## Xenopus laevis supt16h (FACT complex subunit SPT16)

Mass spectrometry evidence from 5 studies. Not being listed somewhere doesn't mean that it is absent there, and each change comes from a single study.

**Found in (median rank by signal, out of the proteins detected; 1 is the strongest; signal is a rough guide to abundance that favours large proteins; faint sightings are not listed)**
oocytes	no. 1400 of 5100 (1 study)

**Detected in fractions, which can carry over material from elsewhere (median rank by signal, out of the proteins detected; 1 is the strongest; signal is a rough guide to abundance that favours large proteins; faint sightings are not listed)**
egg extract, chromatin	no. 8 of 1100 (3 studies, 8 to 63)

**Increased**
UV-C irradiated DNA vs untreated DNA, in sperm chromatin re-isolated from Xenopus laevis egg extract: 2.1x (n=4)
UV-C (2000 J/m2) treated vs untreated sperm chromatin, both in mock-depleted extract, in chromatin-bound proteins from sperm chromatin incubated in Xenopus laevis egg extract: 3x (n=4)

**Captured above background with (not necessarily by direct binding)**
SCAI-C antibody pull-down vs control IgG, in antibody pull-downs from Xenopus laevis egg extract: 460x (n=4)
DNA beads vs control, in DNA-bead pull-downs from Xenopus laevis egg extract: 6.1x (n=4)